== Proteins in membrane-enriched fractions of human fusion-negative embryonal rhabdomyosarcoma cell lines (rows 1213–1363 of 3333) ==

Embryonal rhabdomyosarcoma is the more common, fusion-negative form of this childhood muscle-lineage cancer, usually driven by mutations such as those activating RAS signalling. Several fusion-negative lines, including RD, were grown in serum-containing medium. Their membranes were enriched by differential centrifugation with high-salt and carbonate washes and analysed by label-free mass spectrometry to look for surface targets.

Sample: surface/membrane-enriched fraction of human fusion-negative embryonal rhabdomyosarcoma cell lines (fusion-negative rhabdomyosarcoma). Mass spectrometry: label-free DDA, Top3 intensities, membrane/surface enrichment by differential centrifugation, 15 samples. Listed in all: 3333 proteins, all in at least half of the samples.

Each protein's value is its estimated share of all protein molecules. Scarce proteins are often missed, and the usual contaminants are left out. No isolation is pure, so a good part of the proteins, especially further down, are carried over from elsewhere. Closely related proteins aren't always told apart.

1213. FAM171A2 – Protein FAM171A2 — 63 ppm, seen in 10 of 15, known location: membrane
1214. YIPF4 – Protein YIPF4 — 63 ppm, seen in 14 of 15, known location: Golgi
1215. CHMP2A – Charged multivesicular body protein 2a — 63 ppm, seen in 14 of 15, known location: late endosome membrane and nucleus
1216. C1GALT1C1 – C1GALT1-specific chaperone 1 — 63 ppm, known location: membrane
1217. MARVELD1 – MARVEL domain-containing protein 1 — 62 ppm, known location: cell membrane and cytoplasm
1218. SMARCE1 – SWI/SNF-related matrix-associated actin-dependent regulator of chromatin subfamily E member 1 — 62 ppm, seen in 13 of 15, known location: nucleus
1219. CTNNBL1 – Beta-catenin-like protein 1 — 62 ppm, seen in 12 of 15, known location: nucleus and cytoplasm
1220. PLP2 – Proteolipid protein 2 — 62 ppm, seen in 12 of 15, known location: membrane
1221. EXOSC10 – Exosome complex component 10 — 62 ppm, seen in 12 of 15, known location: cytoplasm and nucleus
1222. LDHA – L-lactate dehydrogenase A chain — 62 ppm, known location: cytoplasm
1223. NUP93 – Nuclear pore complex protein Nup93 — 62 ppm, known location: nucleus and nuclear pore complex
1224. MTA1 – Metastasis-associated protein MTA1 — 62 ppm, seen in 12 of 15, known location: nucleus and cytoplasm
1225. ACACA – Acetyl-CoA carboxylase 1 — 62 ppm, seen in 13 of 15, known location: cytoplasm and cytosol
1226. CLPTM1L – Lipid scramblase CLPTM1L — 62 ppm, known location: endoplasmic reticulum
1227. ACAA1 – 3-ketoacyl-CoA thiolase, peroxisomal — 62 ppm, seen in 10 of 15, known location: peroxisome
1228. PRRC2A – Protein PRRC2A — 62 ppm, seen in 12 of 15, known location: cytoplasm and nucleus
1229. RAP2C – Ras-related protein Rap-2c — 62 ppm, known location: cytoplasm and recycling endosome membrane
1230. PSMD3 – 26S proteasome non-ATPase regulatory subunit 3 — 61 ppm, seen in 11 of 15
1231. COX6C – Cytochrome c oxidase subunit 6C — 61 ppm, known location: mitochondrion
1232. EMC3 – ER membrane protein complex subunit 3 — 61 ppm, seen in 14 of 15, known location: endoplasmic reticulum
1233. NDUFB5 – NADH dehydrogenase [ubiquinone] 1 beta subcomplex subunit 5, mitochondrial — 61 ppm, known location: mitochondrion
1234. SLC35A2 – UDP-galactose translocator — 61 ppm, seen in 11 of 15, known location: endoplasmic reticulum and Golgi
1235. GGCX – Vitamin K-dependent gamma-carboxylase — 61 ppm, known location: endoplasmic reticulum
1236. DIPK2A – Divergent protein kinase domain 2A — 61 ppm, seen in 12 of 15, known location: cytoplasmic vesicle and copi-coated vesicle
1237. NDUFB10 – NADH dehydrogenase [ubiquinone] 1 beta subcomplex subunit 10 — 61 ppm, seen in 14 of 15, known location: mitochondrion
1238. DNAJB12 – DnaJ homolog subfamily B member 12 — 61 ppm, known location: endoplasmic reticulum and nucleus
1239. RBM3 – RNA-binding protein 3 — 60 ppm, seen in 10 of 15, known location: nucleus and cytoplasm
1240. BOP1 – Ribosome biogenesis protein BOP1 — 60 ppm, seen in 12 of 15, known location: nucleus and nucleolus
1241. LMBRD2 – G-protein coupled receptor-associated protein LMBRD2 — 60 ppm, seen in 13 of 15, known location: cell membrane
1242. TMEM115 – Transmembrane protein 115 — 60 ppm, seen in 12 of 15, known location: Golgi
1243. ABCC4 – ATP-binding cassette sub-family C member 4 — 60 ppm, seen in 13 of 15, known location: basolateral cell membrane and apical cell membrane
1244. GTF3C5 – General transcription factor 3C polypeptide 5 — 60 ppm, seen in 12 of 15, known location: nucleus
1245. PSEN1 – Presenilin-1 — 60 ppm, known location: endoplasmic reticulum and Golgi
1246. DRG1 – Developmentally-regulated GTP-binding protein 1 — 60 ppm, seen in 14 of 15, known location: nucleus and cytoplasm
1247. TPP2 – Tripeptidyl-peptidase 2 — 60 ppm, seen in 14 of 15, known location: cytoplasm and nucleus
1248. EIF3J – Eukaryotic translation initiation factor 3 subunit J — 60 ppm, seen in 13 of 15, known location: cytoplasm
1249. MVP – Major vault protein — 60 ppm, seen in 13 of 15, known location: cytoplasm and nucleus
1250. GPRC5B – G-protein coupled receptor family C group 5 member B — 60 ppm, seen in 13 of 15, known location: cell membrane and cytoplasmic vesicle membrane
1251. NUP160 – Nuclear pore complex protein Nup160 — 60 ppm, known location: nucleus and nuclear pore complex
1252. C1GALT1 – Glycoprotein-N-acetylgalactosamine 3-beta-galactosyltransferase 1 — 59 ppm, seen in 13 of 15, known location: membrane
1253. RRP1 – Ribosomal RNA processing protein 1 homolog A — 59 ppm, seen in 12 of 15, known location: nucleus and nucleolus
1254. EXOSC3 – Exosome complex component RRP40 — 59 ppm, seen in 12 of 15, known location: cytoplasm and nucleus
1255. PSMC3 – 26S proteasome regulatory subunit 6A — 59 ppm, known location: cytoplasm and nucleus
1256. DDX24 – ATP-dependent RNA helicase DDX24 — 59 ppm, seen in 12 of 15, known location: cytoplasm and nucleus
1257. CD59 – CD59 glycoprotein — 59 ppm, known location: cell membrane and secreted
1258. CSTF1 – Cleavage stimulation factor subunit 1 — 59 ppm, seen in 12 of 15, known location: nucleus
1259. NCEH1 – Neutral cholesterol ester hydrolase 1 — 59 ppm, seen in 14 of 15, known location: cell membrane and microsome
1260. TTI1 – TELO2-interacting protein 1 homolog — 59 ppm, seen in 13 of 15, known location: cytoplasm
1261. EHD4 – EH domain-containing protein 4 — 59 ppm, seen in 14 of 15, known location: early endosome membrane and recycling endosome membrane
1262. PALM – Paralemmin-1 — 59 ppm, seen in 13 of 15, known location: cell membrane and cell projection
1263. ZDHHC13 – Palmitoyltransferase ZDHHC13 — 58 ppm, seen in 14 of 15, known location: Golgi and cytoplasmic vesicle membrane
1264. AP2A2 – AP-2 complex subunit alpha-2 — 58 ppm, known location: cell membrane and membrane
1265. GTF2F1 – General transcription factor IIF subunit 1 — 58 ppm, seen in 12 of 15, known location: nucleus
1266. SRC – Proto-oncogene tyrosine-protein kinase Src — 58 ppm, known location: cell membrane and mitochondrion
1267. LIN7C – Protein lin-7 homolog C — 58 ppm, seen in 13 of 15, known location: cell membrane and basolateral cell membrane
1268. PSMC5 – 26S proteasome regulatory subunit 8 — 58 ppm, seen in 14 of 15, known location: cytoplasm and nucleus
1269. MRPL11 – Large ribosomal subunit protein uL11m — 58 ppm, known location: mitochondrion
1270. TMEM230 – Transmembrane protein 230 — 58 ppm, known location: membrane and Golgi
1271. LSM14B – Protein LSM14 homolog B — 58 ppm, seen in 12 of 15, known location: cytoplasm and cytoplasmic ribonucleoprotein granule
1272. WDR12 – Ribosome biogenesis protein WDR12 — 57 ppm, seen in 13 of 15, known location: nucleus and nucleolus
1273. APEX1 – DNA repair nuclease/redox regulator APEX1 — 57 ppm, seen in 11 of 15, known location: nucleus and nucleolus
1274. SENP3 – Sentrin-specific protease 3 — 57 ppm, seen in 13 of 15, known location: nucleus and nucleolus
1275. DDX47 – Probable ATP-dependent RNA helicase DDX47 — 57 ppm, seen in 12 of 15, known location: nucleus and nucleolus
1276. PNN – Pinin — 57 ppm, seen in 11 of 15, known location: nucleus and cell junction
1277. RBFOX2/RBFOX1 – RNA binding protein fox-1 homolog 2 — 57 ppm, seen in 12 of 15, known location: nucleus and cytoplasm
1278. DDX18 – ATP-dependent RNA helicase DDX18 — 57 ppm, seen in 12 of 15, known location: nucleus and nucleolus
1279. ZDHHC17 – Palmitoyltransferase ZDHHC17 — 57 ppm, seen in 14 of 15, known location: Golgi and cytoplasmic vesicle membrane
1280. CYBRD1 – Plasma membrane ascorbate-dependent reductase CYBRD1 — 57 ppm, seen in 14 of 15, known location: cell membrane and apical cell membrane
1281. MGAT5 – Alpha-1,6-mannosylglycoprotein 6-beta-N-acetylglucosaminyltransferase A — 57 ppm, seen in 12 of 15, known location: Golgi and secreted
1282. SLC38A1 – Sodium-coupled neutral amino acid symporter 1 — 56 ppm, seen in 14 of 15, known location: cell membrane
1283. COL3A1 – Collagen alpha-1(III) chain — 56 ppm, seen in 13 of 15, known location: secreted and extracellular space
1284. HLA-A – HLA class I histocompatibility antigen, A alpha chain — 56 ppm, seen in 11 of 15, known location: cell membrane and endoplasmic reticulum
1285. KIAA2013 – Uncharacterized protein KIAA2013 — 56 ppm, known location: membrane
1286. STAU2 – Double-stranded RNA-binding protein Staufen homolog 2 — 56 ppm, seen in 12 of 15, known location: cytoplasm and nucleus
1287. OXA1L – Mitochondrial inner membrane protein OXA1L — 56 ppm, known location: mitochondrion
1288. NME2 – Nucleoside diphosphate kinase B — 56 ppm, known location: cytoplasm and cell projection
1289. SUB1 – Activated RNA polymerase II transcriptional coactivator p15 — 56 ppm, seen in 12 of 15, known location: nucleus
1290. CEP131 – Centrosomal protein of 131 kDa — 56 ppm, seen in 12 of 15, known location: cytoplasm and cytoskeleton
1291. ZNF326 – DBIRD complex subunit ZNF326 — 56 ppm, seen in 13 of 15, known location: nucleus
1292. MAN1A2 – Mannosyl-oligosaccharide 1,2-alpha-mannosidase IB — 56 ppm, seen in 14 of 15, known location: Golgi
1293. APOO – MICOS complex subunit MIC26 — 56 ppm, known location: mitochondrion and secreted
1294. PCNA – Proliferating cell nuclear antigen — 56 ppm, known location: nucleus
1295. ARL15 – ADP-ribosylation factor-like protein 15 — 56 ppm, seen in 14 of 15
1296. RAP1A – Ras-related protein Rap-1A — 56 ppm, known location: cell membrane and cytoplasm
1297. FADS1 – Acyl-CoA (8-3)-desaturase — 56 ppm, known location: endoplasmic reticulum and mitochondrion
1298. NDUFB8 – NADH dehydrogenase [ubiquinone] 1 beta subcomplex subunit 8, mitochondrial — 56 ppm, known location: mitochondrion
1299. API5 – Apoptosis inhibitor 5 — 55 ppm, seen in 12 of 15, known location: nucleus and cytoplasm
1300. SMARCC2 – SWI/SNF complex subunit SMARCC2 — 55 ppm, seen in 12 of 15, known location: nucleus
1301. KRR1 – KRR1 small subunit processome component homolog — 55 ppm, seen in 10 of 15, known location: nucleus and nucleolus
1302. CCDC8 – Coiled-coil domain-containing protein 8 — 55 ppm, seen in 12 of 15, known location: cytoplasm and cytoskeleton
1303. NUDC – Nuclear migration protein nudC — 55 ppm, seen in 13 of 15, known location: cytoplasm and cytoskeleton
1304. PXDN – Peroxidasin homolog — 55 ppm, known location: secreted and extracellular space
1305. RBM28 – RNA-binding protein 28 — 55 ppm, seen in 13 of 15, known location: nucleus and nucleolus
1306. TMEM192 – Transmembrane protein 192 — 55 ppm, seen in 10 of 15, known location: lysosome and late endosome
1307. SNX1 – Sorting nexin-1 — 55 ppm, seen in 12 of 15, known location: endosome membrane and Golgi
1308. HYOU1 – Hypoxia up-regulated protein 1 — 55 ppm, seen in 13 of 15, known location: endoplasmic reticulum
1309. AQR – RNA helicase aquarius — 54 ppm, seen in 13 of 15, known location: nucleus and nucleoplasm
1310. SNX6 – Sorting nexin-6 — 54 ppm, seen in 13 of 15, known location: early endosome and early endosome membrane
1311. TRA2A – Transformer-2 protein homolog alpha — 54 ppm, seen in 12 of 15, known location: nucleus
1312. NDUFA13 – NADH dehydrogenase [ubiquinone] 1 alpha subcomplex subunit 13 — 54 ppm, known location: mitochondrion and nucleus
1313. LUC7L – Putative RNA-binding protein Luc7-like 1 — 54 ppm, seen in 12 of 15
1314. RALB – Ras-related protein Ral-B — 54 ppm, known location: cell membrane and midbody
1315. PSMB2 – Proteasome subunit beta type-2 — 54 ppm, seen in 13 of 15, known location: cytoplasm and nucleus
1316. DSEL – Dermatan-sulfate epimerase-like protein — 54 ppm, seen in 9 of 15, known location: membrane
1317. DBN1 – Drebrin — 53 ppm, known location: cytoplasm and cell projection
1318. NDC1 – Nucleoporin NDC1 — 53 ppm, known location: nucleus and nuclear pore complex
1319. PVR – Poliovirus receptor — 53 ppm, known location: cell membrane and secreted
1320. ZW10 – Centromere/kinetochore protein zw10 homolog — 53 ppm, seen in 14 of 15, known location: cytoplasm and endoplasmic reticulum
1321. STRAP – Serine-threonine kinase receptor-associated protein — 53 ppm, seen in 12 of 15, known location: cytoplasm and nucleus
1322. PEX14 – Peroxisomal membrane protein PEX14 — 53 ppm, seen in 12 of 15, known location: peroxisome
1323. MTHFD1 – C-1-tetrahydrofolate synthase, cytoplasmic — 53 ppm, known location: cytoplasm
1324. MOV10 – Helicase MOV-10 — 53 ppm, seen in 12 of 15, known location: cytoplasm and p-body
1325. COPE – Coatomer subunit epsilon — 53 ppm, seen in 11 of 15, known location: cytoplasm and Golgi
1326. CAPN2 – Calpain-2 catalytic subunit — 53 ppm, seen in 13 of 15, known location: cytoplasm and cell membrane
1327. TSR1 – Pre-rRNA-processing protein TSR1 homolog — 52 ppm, seen in 12 of 15, known location: nucleus and nucleolus
1328. SLC38A10 – Solute carrier family 38 member 10 — 52 ppm, seen in 12 of 15, known location: membrane
1329. SMARCC1 – SWI/SNF complex subunit SMARCC1 — 52 ppm, seen in 13 of 15, known location: nucleus and cytoplasm
1330. STIP1 – Stress-induced-phosphoprotein 1 — 52 ppm, seen in 13 of 15, known location: cytoplasm and nucleus
1331. FCGRT – IgG receptor FcRn large subunit p51 — 52 ppm, seen in 13 of 15, known location: cell membrane and endosome membrane
1332. RPS27L – Ribosomal protein eS27-like — 52 ppm
1333. MAGOHB – Protein mago nashi homolog 2 — 52 ppm, seen in 13 of 15, known location: nucleus
1334. EPHB3 – Ephrin type-B receptor 3 — 52 ppm, known location: cell membrane and cell projection
1335. DHX30 – ATP-dependent RNA helicase DHX30 — 52 ppm, seen in 13 of 15, known location: cytoplasm and mitochondrion
1336. DDR2 – Discoidin domain-containing receptor 2 — 52 ppm, known location: cell membrane
1337. MIF – Macrophage migration inhibitory factor — 52 ppm, known location: secreted and cytoplasm
1338. FNDC3B – Fibronectin type III domain-containing protein 3B — 52 ppm, seen in 14 of 15, known location: membrane
1339. RRS1 – Ribosome biogenesis regulatory protein homolog — 52 ppm, seen in 13 of 15, known location: nucleus and nucleolus
1340. PKN2 – Serine/threonine-protein kinase N2 — 52 ppm, seen in 13 of 15, known location: cytoplasm and nucleus
1341. XAB2 – Pre-mRNA-splicing factor SYF1 — 52 ppm, seen in 12 of 15, known location: nucleus
1342. B4GALT5 – Beta-1,4-galactosyltransferase 5 — 51 ppm, seen in 14 of 15, known location: Golgi
1343. ENPP1 – Ectonucleotide pyrophosphatase/phosphodiesterase family member 1 — 51 ppm, seen in 8 of 15, known location: cell membrane and basolateral cell membrane
1344. YIPF1 – Protein YIPF1 — 51 ppm, seen in 14 of 15, known location: Golgi and late endosome membrane
1345. CEP170 – Centrosomal protein of 170 kDa — 51 ppm, seen in 13 of 15, known location: cytoplasm and cytoskeleton
1346. PPP1CA – Serine/threonine-protein phosphatase PP1-alpha catalytic subunit — 51 ppm, seen in 13 of 15, known location: cytoplasm and nucleus
1347. SRSF9 – Serine/arginine-rich splicing factor 9 — 51 ppm, seen in 12 of 15, known location: nucleus
1348. GNAQ – Guanine nucleotide-binding protein G(q) subunit alpha — 51 ppm, seen in 13 of 15, known location: cell membrane and Golgi
1349. LPGAT1 – Acyl-CoA:lysophosphatidylglycerol acyltransferase 1 — 51 ppm, known location: endoplasmic reticulum
1350. VCL – Vinculin — 51 ppm, known location: cell membrane and cell junction
1351. JAGN1 – Protein jagunal homolog 1 — 51 ppm, known location: endoplasmic reticulum
1352. ALG1 – Chitobiosyldiphosphodolichol beta-mannosyltransferase — 51 ppm, seen in 14 of 15, known location: endoplasmic reticulum
1353. TMEM65 – Transmembrane protein 65 — 51 ppm, known location: cell membrane and mitochondrion
1354. RANBP3 – Ran-binding protein 3 — 51 ppm, seen in 11 of 15, known location: cytoplasm and nucleus
1355. SPAG9 – C-Jun-amino-terminal kinase-interacting protein 4 — 51 ppm, known location: cytoplasm and perinuclear region
1356. STEAP3 – Metalloreductase STEAP3 — 51 ppm, seen in 10 of 15, known location: endosome membrane
1357. MARS1 – Methionine--tRNA ligase, cytoplasmic — 51 ppm, known location: cytoplasm and cytosol
1358. NUP210 – Nuclear pore membrane glycoprotein 210 — 50 ppm, seen in 13 of 15, known location: nucleus and nuclear pore complex
1359. TELO2 – Telomere length regulation protein TEL2 homolog — 50 ppm, seen in 12 of 15, known location: cytoplasm and membrane
1360. YIPF5 – Protein YIPF5 — 50 ppm, seen in 12 of 15, known location: endoplasmic reticulum and Golgi
1361. TOM1 – Target of Myb1 membrane trafficking protein — 50 ppm, known location: cytoplasm and endosome membrane
1362. GOLGA7 – Golgin subfamily A member 7 — 50 ppm, known location: Golgi
1363. LRRC8A – Volume-regulated anion channel subunit LRRC8A — 50 ppm, seen in 14 of 15, known location: cell membrane and lysosome